## At3g27180, At3g27180 in Arabidopsis thaliana

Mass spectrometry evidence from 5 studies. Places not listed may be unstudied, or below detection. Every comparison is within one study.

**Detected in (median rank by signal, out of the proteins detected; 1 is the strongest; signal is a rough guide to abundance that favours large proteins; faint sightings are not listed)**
whole plant: rank 3100 of 8500 (2 studies, 2200 to 4100)
seedling: rank 2900 of 6100 (1 study)

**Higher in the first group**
imbibed (48 h) vs after-ripened seeds, monosomal fraction [seeds of Arabidopsis thaliana accession Col-0]: quantified only in Col IM mono (n=3)

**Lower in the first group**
nitrogen starvation vs control with nitrogen [Arabidopsis thaliana Col-0 plants]: 5.8× (n=4)
nitrogen starvation vs control with nitrogen, in atg5 knockout [Arabidopsis thaliana plants]: 10× (n=4)
carbon starvation vs control with carbon, in atg7 knockout [Arabidopsis thaliana plants]: 7.5× (n=4)
nitrogen starvation vs control with nitrogen, in atg7 knockout [Arabidopsis thaliana plants]: 9.5× (n=4); this study has 2 more such comparisons

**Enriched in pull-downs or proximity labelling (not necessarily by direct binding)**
ACINUS-VENUS-TurboID pull-down vs YFP-TurboID control pull-down [anti-GFP pull-downs from total extracts of 10-day-old Arabidopsis thaliana seedlings]: 3× (n=3)